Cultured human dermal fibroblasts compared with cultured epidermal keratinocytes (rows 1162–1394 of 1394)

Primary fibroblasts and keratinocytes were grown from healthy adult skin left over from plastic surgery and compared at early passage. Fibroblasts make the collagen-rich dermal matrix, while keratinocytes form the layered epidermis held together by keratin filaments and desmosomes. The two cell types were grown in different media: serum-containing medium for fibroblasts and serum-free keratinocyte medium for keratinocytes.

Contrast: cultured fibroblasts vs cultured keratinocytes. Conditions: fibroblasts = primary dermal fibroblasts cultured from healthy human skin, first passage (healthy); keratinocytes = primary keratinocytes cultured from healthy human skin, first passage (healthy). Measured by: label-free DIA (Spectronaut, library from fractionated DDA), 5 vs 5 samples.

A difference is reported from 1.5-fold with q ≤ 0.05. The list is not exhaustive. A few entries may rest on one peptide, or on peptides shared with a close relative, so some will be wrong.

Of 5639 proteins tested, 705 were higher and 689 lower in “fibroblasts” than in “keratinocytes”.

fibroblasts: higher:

| Gene | Name | Fold |
| --- | --- | --- |
| TCF25 | Ribosome quality control complex subunit TCF25 | 2.5-fold |
| CD59 | CD59 glycoprotein | 2.5-fold |
| CRAT | Carnitine O-acetyltransferase | 2.4-fold |
| COPS2 | COP9 signalosome complex subunit 2 | 2.4-fold |
| CORO1B | Coronin-1B | 2.4-fold |
| XPO5 | Exportin-5 | 2.4-fold |
| GSPT1 | Eukaryotic peptide chain release factor GTP-binding subunit ERF3A | 2.4-fold |
| GRWD1 | Glutamate-rich WD repeat-containing protein 1 | 2.4-fold |
| RHBDD1 | Rhomboid-related protein 4 | 2.4-fold |
| GPALPP1 | GPALPP motifs-containing protein 1 | 2.4-fold |
| RPL10 | Large ribosomal subunit protein uL16 | 2.4-fold |
| POGLUT1 | Protein O-glucosyltransferase 1 | 2.4-fold |
| ADD3 | Gamma-adducin | 2.4-fold |
| AP2A1 | AP-2 complex subunit alpha-1 | 2.4-fold |
| RIC8A | Chaperone Ric-8A | 2.4-fold |
| GNE | Bifunctional UDP-N-acetylglucosamine 2-epimerase/N-acetylmannosamine kinase | 2.4-fold |
| ACTB | Actin, cytoplasmic 1 | 2.4-fold |
| PDIA5 | Protein disulfide-isomerase A5 | 2.4-fold |
| ALKBH5 | RNA demethylase ALKBH5 | 2.4-fold |
| SLC39A7 | Zinc transporter SLC39A7 | 2.4-fold |
| ABCB10 | ATP-binding cassette sub-family B member 10, mitochondrial | 2.4-fold |
| CYP20A1 | Cytochrome P450 20A1 | 2.4-fold |
| CBFB | Core-binding factor subunit beta | 2.4-fold |
| EPB41L2 | Band 4.1-like protein 2 | 2.4-fold |
| RPL32 | Large ribosomal subunit protein eL32 | 2.4-fold |
| NARS1 | Asparagine--tRNA ligase, cytoplasmic | 2.4-fold |
| PPP1R7 | Protein phosphatase 1 regulatory subunit 7 | 2.4-fold |
| SSR4 | Translocon-associated protein subunit delta | 2.4-fold |
| EDC3 | Enhancer of mRNA-decapping protein 3 | 2.4-fold |
| FXR2 | RNA-binding protein FXR2 | 2.3-fold |
| PPP2R5C | Serine/threonine-protein phosphatase 2A 56 kDa regulatory subunit gamma isoform | 2.3-fold |
| JPT1 | Jupiter microtubule associated homolog 1 | 2.3-fold |
| ANXA5 | Annexin A5 | 2.3-fold |
| STMN1 | Stathmin | 2.3-fold |
| RASA1 | Ras GTPase-activating protein 1 | 2.3-fold |
| NT5E | 5'-nucleotidase | 2.3-fold |
| RPS4X | Small ribosomal subunit protein eS4, X isoform | 2.3-fold |
| SUPT4H1 | Transcription elongation factor SPT4 | 2.3-fold |
| ERP29 | Endoplasmic reticulum resident protein 29 | 2.3-fold |
| RPL27 | Large ribosomal subunit protein eL27 | 2.3-fold |
| RPL28 | Large ribosomal subunit protein eL28 | 2.3-fold |
| RSU1 | Ras suppressor protein 1 | 2.3-fold |
| CLTC | Clathrin heavy chain 1 | 2.3-fold |
| SERPINB6 | Serpin B6 | 2.3-fold |
| MAGED2 | Melanoma-associated antigen D2 | 2.3-fold |
| CCDC50 | Coiled-coil domain-containing protein 50 | 2.3-fold |
| PACS1 | Phosphofurin acidic cluster sorting protein 1 | 2.3-fold |
| GOSR1 | Golgi SNAP receptor complex member 1 | 2.3-fold |
| RPS12 | Small ribosomal subunit protein eS12 | 2.3-fold |
| EEF1B2 | Elongation factor 1-beta | 2.2-fold |
| BABAM1 | BRISC and BRCA1-A complex member 1 | 2.2-fold |
| RPS23 | Small ribosomal subunit protein uS12 | 2.2-fold |
| CTSA | Lysosomal protective protein | 2.2-fold |
| RPS5 | Small ribosomal subunit protein uS7 | 2.2-fold |
| MT-CO2 | Cytochrome c oxidase subunit 2 | 2.2-fold |
| ADD1 | Alpha-adducin | 2.2-fold |
| STAM | Signal transducing adapter molecule 1 | 2.2-fold |
| DCTD | Deoxycytidylate deaminase | 2.2-fold |
| TRMT112 | Multifunctional methyltransferase subunit TRM112-like protein | 2.2-fold |
| GNAS | Guanine nucleotide-binding protein G(s) subunit alpha isoforms short | 2.2-fold |
| EHD1 | EH domain-containing protein 1 | 2.2-fold |
| RBFOX2 | RNA binding protein fox-1 homolog 2 | 2.2-fold |
| UBA2 | SUMO-activating enzyme subunit 2 | 2.2-fold |
| TMBIM6 | Bax inhibitor 1 | 2.2-fold |
| MMP14 | Matrix metalloproteinase-14 | 2.2-fold |
| ASL | Argininosuccinate lyase | 2.2-fold |
| RPS13 | Small ribosomal subunit protein uS15 | 2.2-fold |
| SND1 | Staphylococcal nuclease domain-containing protein 1 | 2.2-fold |
| ADSS2 | Adenylosuccinate synthetase isozyme 2 | 2.2-fold |
| PLBD2 | Putative phospholipase B-like 2 | 2.2-fold |
| COPS7A | COP9 signalosome complex subunit 7a | 2.2-fold |
| ARHGEF5 | Rho guanine nucleotide exchange factor 5 | 2.1-fold |
| PSMA2 | Proteasome subunit alpha type-2 | 2.1-fold |
| TRNT1 | CCA tRNA nucleotidyltransferase 1, mitochondrial | 2.1-fold |
| PABPC1 | Polyadenylate-binding protein 1 | 2.1-fold |
| MICAL3 | [F-actin]-monooxygenase MICAL3 | 2.1-fold |
| EPHX1 | Epoxide hydrolase 1 | 2.1-fold |
| ARF6 | ADP-ribosylation factor 6 | 2.1-fold |
| STX4 | Syntaxin-4 | 2.1-fold |
| PKM |  | 2.1-fold |
| CYB5R3 | NADH-cytochrome b5 reductase 3 | 2.1-fold |
| PFKM | ATP-dependent 6-phosphofructokinase, muscle type | 2.1-fold |
| PITPNA | Phosphatidylinositol transfer protein alpha isoform | 2.1-fold |
| UBE2I | SUMO-conjugating enzyme UBC9 | 2.1-fold |
| ARHGEF18 | Rho guanine nucleotide exchange factor 18 | 2.1-fold |
| STEAP3 | Metalloreductase STEAP3 | 2.1-fold |
| SNTB2 | Beta-2-syntrophin | 2.1-fold |
| LSM12 | Protein LSM12 | 2.1-fold |
| ITGB5 | Integrin beta-5 | 2.1-fold |
| AP3S1 | AP-3 complex subunit sigma-1 | 2.1-fold |
| PRRC1 | Protein PRRC1 | 2.1-fold |
| QKI | KH domain-containing RNA-binding protein QKI | 2.1-fold |
| AP2S1 | AP-2 complex subunit sigma | 2.1-fold |
| VPS29 | Vacuolar protein sorting-associated protein 29 | 2-fold |
| TUBB4B | Tubulin beta-4B chain | 2-fold |
| FHOD1 | FH1/FH2 domain-containing protein 1 | 2-fold |
| GMPPA | Mannose-1-phosphate guanylyltransferase regulatory subunit alpha | 2-fold |
| ARL6IP5 | PRA1 family protein 3 | 2-fold |
| ACTN1 | Alpha-actinin-1 | 2-fold |
| AP1M1 | AP-1 complex subunit mu-1 | 2-fold |
| LRCH3 | DISP complex protein LRCH3 | 2-fold |
| EIF4A1 | Eukaryotic initiation factor 4A-I | 2-fold |
| AP3D1 | AP-3 complex subunit delta-1 | 2-fold |
| RPS20 | Small ribosomal subunit protein uS10 | 2-fold |
| SEC23IP | SEC23-interacting protein | 2-fold |
| HSPA13 | Heat shock 70 kDa protein 13 | 2-fold |
| CNOT1 | CCR4-NOT transcription complex subunit 1 | 2-fold |
| AFG2A | ATPase family gene 2 protein homolog A | 2-fold |
| H2AX | Histone H2AX | 1.9-fold |
| PPID | Peptidyl-prolyl cis-trans isomerase D | 1.9-fold |
| S100A13 | Protein S100-A13 | 1.9-fold |
| GSTO1 | Glutathione S-transferase omega-1 | 1.9-fold |
| TTC9C | Tetratricopeptide repeat protein 9C | 1.9-fold |
| PPP1R12A | Protein phosphatase 1 regulatory subunit 12A | 1.9-fold |
| TRIP13 | Pachytene checkpoint protein 2 homolog | 1.9-fold |
| IPO5 | Importin-5 | 1.9-fold |
| RPL15 | Large ribosomal subunit protein eL15 | 1.9-fold |
| SAR1A | Small COPII coat GTPase SAR1A | 1.9-fold |
| TXN2 | Thioredoxin, mitochondrial | 1.9-fold |
| ARPC5 | Actin-related protein 2/3 complex subunit 5 | 1.9-fold |
| DBN1 | Drebrin | 1.9-fold |
| COPB2 | Coatomer subunit beta' | 1.9-fold |
| TMEM109 | Voltage-gated monoatomic cation channel TMEM109 | 1.9-fold |
| FAM98A | Protein FAM98A | 1.9-fold |
| LAMC1 | Laminin subunit gamma-1 | 1.9-fold |
| ARFIP2 | Arfaptin-2 | 1.8-fold |
| HTATSF1 | 17S U2 SnRNP complex component HTATSF1 | 1.8-fold |
| COPS8 | COP9 signalosome complex subunit 8 | 1.8-fold |
| EIF2B2 | Translation initiation factor eIF2B subunit beta | 1.8-fold |
| RPS18 | Small ribosomal subunit protein uS13 | 1.8-fold |
| AP2A2 | AP-2 complex subunit alpha-2 | 1.8-fold |
| RPS14 | Small ribosomal subunit protein uS11 | 1.8-fold |
| RPS10-NUDT3 | Small ribosomal subunit protein eS10 | 1.7-fold |
| RACK1 | Small ribosomal subunit protein RACK1 | 1.7-fold |
| KRAS | GTPase KRas | 1.7-fold |
| APEX1 | DNA repair nuclease/redox regulator APEX1 | 1.7-fold |
| PACSIN2 | Protein kinase C and casein kinase substrate in neurons protein 2 | 1.7-fold |
| HMGB3 | High mobility group protein B3 | 1.6-fold |
| MYH1 | Myosin-1 | 1.6-fold |

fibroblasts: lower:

| Gene | Name | Fold |
| --- | --- | --- |
| LUZP1 | Leucine zipper protein 1 | 2.2-fold |
| NUP93 | Nuclear pore complex protein Nup93 | 2.2-fold |
| YME1L1 | ATP-dependent zinc metalloprotease YME1L1 | 2.2-fold |
| HACD2 | Very-long-chain (3R)-3-hydroxyacyl-CoA dehydratase 2 | 2.2-fold |
| FSCN1 | Fascin | 2.2-fold |
| GATAD2B | Transcriptional repressor p66-beta | 2.2-fold |
| SLFN5 | Schlafen family member 5 | 2.2-fold |
| SHMT1 | Serine hydroxymethyltransferase, cytosolic | 2.2-fold |
| SFXN1 | Sideroflexin-1 | 2.2-fold |
| GM2A | Ganglioside GM2 activator | 2.2-fold |
| DPP9 | Dipeptidyl peptidase 9 | 2.2-fold |
| TMEM245 | Transmembrane protein 245 | 2.2-fold |
| RRP8 | Ribosomal RNA-processing protein 8 | 2.2-fold |
| RETREG3 | Reticulophagy regulator 3 | 2.2-fold |
| IGFBP7 | Insulin-like growth factor-binding protein 7 | 2.2-fold |
| REEP4 | Receptor expression-enhancing protein 4 | 2.2-fold |
| DNAJA2 | DnaJ homolog subfamily A member 2 | 2.2-fold |
| CHERP | Calcium homeostasis endoplasmic reticulum protein | 2.2-fold |
| MRPL41 | Large ribosomal subunit protein mL41 | 2.2-fold |
| CMSS1 | Protein CMSS1 | 2.2-fold |
| KDSR | 3-ketodihydrosphingosine reductase | 2.2-fold |
| TXNL4A | Thioredoxin-like protein 4A | 2.2-fold |
| GRAMD4 | GRAM domain-containing protein 4 | 2.2-fold |
| CAPN1 | Calpain-1 catalytic subunit | 2.2-fold |
| BCAT2 | Branched-chain-amino-acid aminotransferase, mitochondrial | 2.2-fold |
| GFM1 | Elongation factor G, mitochondrial | 2.1-fold |
| GFER | FAD-linked sulfhydryl oxidase ALR | 2.1-fold |
| PALLD | Palladin | 2.1-fold |
| SLC30A1 | Proton-coupled zinc antiporter SLC30A1 | 2.1-fold |
| VAPB | Vesicle-associated membrane protein-associated protein B/C | 2.1-fold |
| SERBP1 | SERPINE1 mRNA-binding protein 1 | 2.1-fold |
| CTSD | Cathepsin D | 2.1-fold |
| RMDN1 | Regulator of microtubule dynamics protein 1 | 2.1-fold |
| SEPTIN8 | Septin-8 | 2.1-fold |
| MRPL45 | Large ribosomal subunit protein mL45 | 2.1-fold |
| EFTUD2 | 116 kDa U5 small nuclear ribonucleoprotein component | 2.1-fold |
| ATP5F1A | ATP synthase F(1) complex subunit alpha, mitochondrial | 2.1-fold |
| MRPS23 | Small ribosomal subunit protein mS23 | 2.1-fold |
| CHCHD6 | MICOS complex subunit MIC25 | 2.1-fold |
| NOMO3/NOMO2 | BOS complex subunit NOMO3 | 2.1-fold |
| E9PSI1 | Transmembrane 9 superfamily member | 2.1-fold |
| WDR18 | WD repeat-containing protein 18 | 2.1-fold |
| ADAMTS5 | A disintegrin and metalloproteinase with thrombospondin motifs 5 | 2-fold |
| POLR1A | DNA-directed RNA polymerase I subunit RPA1 | 2-fold |
| ACADM | Medium-chain specific acyl-CoA dehydrogenase, mitochondrial | 2-fold |
| MRPL48 | Large ribosomal subunit protein mL48 | 2-fold |
| VAMP2 | Vesicle-associated membrane protein 2 | 2-fold |
| GTF2I | General transcription factor II-I | 2-fold |
| ADRM1 | Proteasomal ubiquitin receptor ADRM1 | 2-fold |
| TRAPPC8 | Trafficking protein particle complex subunit 8 | 2-fold |
| NUP205 | Nuclear pore complex protein Nup205 | 2-fold |
| MYO1B | Unconventional myosin-Ib | 2-fold |
| ABHD11 | sn-1-specific diacylglycerol lipase ABHD11 | 2-fold |
| KLC4 | Kinesin light chain 4 | 2-fold |
| PCYOX1L | Prenylcysteine oxidase 1-like | 2-fold |
| MRPS18B | Small ribosomal subunit protein mS40 | 2-fold |
| TOR1AIP1 | Torsin-1A-interacting protein 1 | 2-fold |
| UTP20 | Small subunit processome component 20 homolog | 2-fold |
| UQCRC1 | Cytochrome b-c1 complex subunit 1, mitochondrial | 2-fold |
| ALDH2 | Aldehyde dehydrogenase, mitochondrial | 2-fold |
| HSPA9 | Stress-70 protein, mitochondrial | 2-fold |
| PDCD6 | Programmed cell death protein 6 | 2-fold |
| SEC63 | Translocation protein SEC63 homolog | 1.9-fold |
| CARS2 | Probable cysteine--tRNA ligase, mitochondrial | 1.9-fold |
| GSK3A | Glycogen synthase kinase-3 alpha | 1.9-fold |
| RCL1 | RNA 3'-terminal phosphate cyclase-like protein | 1.9-fold |
| COA3 | Cytochrome c oxidase assembly factor 3 homolog, mitochondrial | 1.9-fold |
| DNAJB1 | DnaJ homolog subfamily B member 1 | 1.9-fold |
| DARS2 | Aspartate--tRNA ligase, mitochondrial | 1.9-fold |
| SUCLG1 | Succinate--CoA ligase [ADP/GDP-forming] subunit alpha, mitochondrial | 1.9-fold |
| RPL7 | Large ribosomal subunit protein uL30 | 1.9-fold |
| DDRGK1 | DDRGK domain-containing protein 1 | 1.9-fold |
| MRPL27 | Large ribosomal subunit protein bL27m | 1.9-fold |
| FMC1 | Protein FMC1 homolog | 1.9-fold |
| ALG2 | Alpha-1,3/1,6-mannosyltransferase ALG2 | 1.9-fold |
| CS | Citrate synthase, mitochondrial | 1.9-fold |
| PARP1 | Poly [ADP-ribose] polymerase 1 | 1.9-fold |
| DECR1 | 2,4-dienoyl-CoA reductase [(3E)-enoyl-CoA-producing], mitochondrial | 1.9-fold |
| WDR5 | WD repeat-containing protein 5 | 1.9-fold |
| CPNE3 | Copine-3 | 1.9-fold |
| SLC25A10 | Solute carrier family 25 member 10 | 1.9-fold |
| IDH3A | Isocitrate dehydrogenase [NAD] subunit alpha, mitochondrial | 1.8-fold |
| MAPKAPK5 | MAP kinase-activated protein kinase 5 | 1.8-fold |
| MRPL49 | Large ribosomal subunit protein mL49 | 1.8-fold |
| SET | Protein SET | 1.8-fold |
| OCIAD1 | OCIA domain-containing protein 1 | 1.8-fold |
| SHMT2 | Serine hydroxymethyltransferase, mitochondrial | 1.8-fold |
| MBD2 | Methyl-CpG-binding domain protein 2 | 1.8-fold |
| POLR2L | DNA-directed RNA polymerases I, II, and III subunit RPABC5 | 1.7-fold |
| ARPC1A | Actin-related protein 2/3 complex subunit 1A | 1.7-fold |
| ATP5ME | ATP synthase F(0) complex subunit e, mitochondrial | 1.7-fold |
| UCHL5 | Ubiquitin carboxyl-terminal hydrolase isozyme L5 | 1.7-fold |
| ALDH7A1 | Alpha-aminoadipic semialdehyde dehydrogenase | 1.6-fold |
| SNU13 | NHP2-like protein 1 | 1.5-fold |